Mus musculus Centromere protein P (Cenpp)

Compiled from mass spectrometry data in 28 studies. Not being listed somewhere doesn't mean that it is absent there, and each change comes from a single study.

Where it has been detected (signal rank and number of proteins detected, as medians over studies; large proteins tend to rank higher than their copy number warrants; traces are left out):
  calvaria  #290 of 4600 (1 study)
  pelvis  #1300 of 6100 (1 study)
  MIN6 cells  #2200 of 8300 (1 study)
  round spermatids  #2600 of 7000 (1 study)
  forearm bone  #2800 of 6400 (1 study)
  femur  #2900 of 6200 (1 study)
  mIMCD3 cells  #2800 of 5400 (1 study)
  testis  #3600 of 8400 (3 studies, 3200 to 5400)
  spermatocytes  #4100 of 7000 (1 study)
  spermatogonia  #4300 of 7300 (1 study)
  embryonic stem cells  #3900 of 5700 (5 studies, 3000 to 4200)
  somites  #4900 of 7500 (1 study)
  bone marrow inflammatory monocytes  #4700 of 6700 (1 study)
  spleen  #5600 of 8300 (2 studies, 5100 to 6200)
  hepatoma cells  #5800 of 8600 (1 study)

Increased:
  B cells purified from lymph nodes of adult C57BL/6 mice | anti-CD40 + IL-4 (40 h) vs naive | 2.2× (n=3)
  B cells purified from lymph nodes of adult C57BL/6 mice | anti-IgM (40 h) vs naive | 3.2× (n=3)
  B cells purified from lymph nodes of adult C57BL/6 mice | anti-IgM + anti-CD40 (40 h) vs naive | 2.3× (n=3)
  B cells purified from lymph nodes of adult C57BL/6 mice | anti-IgM + anti-CD40 + IL-4 (40 h) vs naive | 3.3× (n=3)
  B cells purified from lymph nodes of adult C57BL/6 mice | anti-IgM + IL-4 (40 h) vs naive | 3× (n=3)
  CD8+ T cells from wild-type mice | CD3/CD28 stimulation for 48 h vs not stimulated, Foxk1 knockout | 2.7× (n=4)
  in vitro activated cytotoxic T lymphocytes from mouse, maintained in IL-2 | Usp30 knockout vs wild type, IL-2 maintained | 1.6× (n=4)
  in vitro activated cytotoxic T lymphocytes from mouse, maintained in IL-2 | Usp30 knockout vs wild type, both restimulated with anti-CD3 for 4.5 h | 1.6× (n=4)
  allograft tumors of mouse melanoma cells grown in C57BL/6 mice | Ndufs4 knockout vs non-targeting control | 1.3× (n=4)
  sorted male germ cells from mouse testis | zygotene vs leptotene spermatocytes | 1.6× (n=3)

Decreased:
  primary B cells from mouse lymph nodes, activated in culture | rapamycin vs no rapamycin, both with anti-IgM + anti-CD40 + IL-4 | quantified only in IgM+CD40+IL-4 (n=3)
  primary B cells from mouse lymph nodes | activated vs naive | 2× (n=3)
  EpCAM+ colonic epithelial cells sorted from distal colon of C57BL/6 mice | C. rodentium-attached vs non-attached cells, wild-type infection at 6 dpi | 1.5× (n=3)
  mouse EPP2 pancreatic cancer cells with doxycycline-induced Cas9 | Ctu1 knockout vs control, both with 50 nM rapamycin | 1.9× (n=5)
  mouse EPP2 pancreatic cancer cells with doxycycline-induced Cas9 | Elp3 knockout vs control, both with 50 nM rapamycin | 2.1× (n=5)
  quiescent primary lung fibroblasts from mice, grown to confluence in culture | 450 mOsm/l medium vs 350 mOsm/l control, both at 37 °C | 1.7× (n=2)
  quiescent primary lung fibroblasts from mice, grown to confluence in culture | 32 °C vs 37 °C, both in 350 mOsm/l medium | 1.5× (n=2)
  mouse MBEC4 brain microvascular endothelial cells | low arginine vs normal arginine medium, both with DMSO | quantified only in DMSO control (n=3)
  sorted male germ cells from mouse testis | round spermatids vs late diplotene spermatocytes | 1.5× (n=3)
  spleen of C57BL/6J mice | 4 weeks vs 1 week of age | 1.8× (n=10)

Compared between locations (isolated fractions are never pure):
  mouse neural stem cells | nucleus vs whole cell input | 2.9× higher (n=4)
  Mus musculus | epithelial cell-enriched fraction vs whole jejunum tissue | 2.6× higher (n=9)

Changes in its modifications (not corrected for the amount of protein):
  S47 phosphorylation (Q9CZ92): mouse embryonic stem cells grown in SILAC medium | etoposide (0.5 µM, 4 h) vs untreated | 3.1× higher (n=2)